**raiA Ribosome-associated inhibitor A in Escherichia coli**

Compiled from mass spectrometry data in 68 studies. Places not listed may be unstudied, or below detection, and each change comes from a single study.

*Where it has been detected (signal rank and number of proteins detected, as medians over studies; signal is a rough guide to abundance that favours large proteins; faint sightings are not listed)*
- adhered cells: rank 160 of 1000 (1 study)
- cultured cells (Escherichia coli with Escherichia virus T7): rank 290 of 2700 (1 study)
- cultured cells (Escherichia coli with Eggerthella lenta): rank 210 of 1300 (1 study)
- cultured cells (Escherichia coli with Escherichia phage hildybeyeler): rank 320 of 2400 (1 study)
- cultured cells: rank 330 of 1700 (57 studies, middle half 170 to 540)
- cultured cells (Escherichia coli with Piromyces finnis): rank 710 of 1600 (1 study)
- biofilm: rank 1100 of 2100 (2 studies, 690 to 1600)

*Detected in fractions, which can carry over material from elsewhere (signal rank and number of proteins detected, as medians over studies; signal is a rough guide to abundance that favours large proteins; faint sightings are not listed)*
- cultured cells, cell surface: rank 34 of 700 (1 study)
- cultured cells, ribosomes: rank 75 of 660 (1 study)
- cultured cells, extracellular vesicles: rank 120 of 750 (1 study)
- cultured cells, Tris-soluble fraction: rank 140 of 830 (1 study)
- cultured cells, insoluble fraction: rank 370 of 1600 (2 studies, 200 to 540)
- cultured cells, soluble fraction: rank 500 of 2100 (1 study)

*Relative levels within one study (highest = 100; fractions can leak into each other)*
- fractions of cultured cells: Tris-soluble fraction 100, Tris/Triton X-100-soluble fraction 15

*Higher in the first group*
- pta mutant vs wild type, in Escherichia coli cells: 2.4× (n=3)
- editing-deficient IleRS vs wild-type IleRS, both with clpB deletion and valine added, in Escherichia coli K-12 cells: 2.4× (n=4)
- editing-deficient IleRS vs wild-type IleRS, both with clpB deletion and norvaline added, in Escherichia coli K-12 cells: 1.8× (n=4)
- valine added vs no addition, editing-deficient IleRS with clpB deletion, in Escherichia coli K-12 cells: 1.7× (n=4)
- valine added vs no addition, editing-deficient IleRS, in Escherichia coli K-12 cells: 2× (n=4)
- norvaline added vs no addition, editing-deficient IleRS, in Escherichia coli K-12 cells: 2.2× (n=4)
- human serum vs RPMI medium, 2 h, in Escherichia coli clinical strain B36 cells: 2.2× (n=6)
- human serum vs RPMI medium, 2 h, in Escherichia coli clinical strain MS14384 cells: 2× (n=6)
- human serum vs RPMI medium, 2 h, in Escherichia coli clinical strain MS14387 cells: 2.2× (n=6)
- carbon starvation (4 h in M9 salts without carbon) vs exponential growth in LB, in Escherichia coli K-12 cultures grown in LB: 26× (n=2)
- exponential phase vs lag phase, in Escherichia coli K-12 DH5α cells grown in M9LB medium: 1.6× (n=3)
- early stationary phase vs exponential phase, in OOPS interphase (protein-RNA adducts) from UV-cross-linked Escherichia coli K-12 DH5α cells grown in M9LB medium: 1.4× (n=3)
- hfq deletion vs wild type, in Escherichia coli K-12 MG1655 cells grown in Gutnick minimal medium and nitrogen-starved for 24 h: 2.2× (n=3)
- evolved K4Me1 vs K4e parental strain, in engineered formatotrophic Escherichia coli K4 strains: 2× (n=3)
- evolved K4Me2 vs K4e parental strain, in engineered formatotrophic Escherichia coli K4 strains: 2.6× (n=3)
- strain LY177 vs strain BW25113, both in glucose, in Escherichia coli cells grown in M9 minimal medium: 1.8× (n=3)
- Resc4 expression vs natural metC expression, in soluble fraction of E. coli delta metC cells grown in minimal medium to stationary phase: 2.7× (n=3)

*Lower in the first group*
- dnaKJ deletion vs wild type, in Escherichia coli MG1655 cells grown in LB: 2× (n=2)
- sdsR deletion vs wild type, in Escherichia coli K-12 MG1655 cells grown in Gutnick minimal medium and nitrogen-starved for 24 h: 1.7× (n=3)
- reduced CM-AMP1 (sub-lethal) vs untreated, in Escherichia coli K-12 cultures: 1.9× (n=5)
- corramycin (0.125x MIC) vs DMSO, in Escherichia coli ATCC 25922 cells grown in LB to early stationary phase: 1.7× (n=4)
- K4M* strain vs K4e parental strain, during mevalonate production, in engineered formatotrophic Escherichia coli K4 strains carrying the mevalonate pathway plasmid: 1.7× (n=4)
- evolved K4Me1 vs K4e parental strain, during mevalonate production, in engineered formatotrophic Escherichia coli K4 strains carrying the mevalonate pathway plasmid: 2.3× (n=4)
- tolC ybjP double deletion vs wild type, stationary phase, in Escherichia coli BW25113 cells grown in Mueller Hinton broth, stationary phase: 1.9× (n=3)

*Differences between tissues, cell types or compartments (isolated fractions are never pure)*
- Tris/Triton X-100-soluble fraction vs Tris-soluble fraction, in Escherichia coli K-12 MG1655 cells grown in LB to early stationary phase: 3.7× lower (n=3)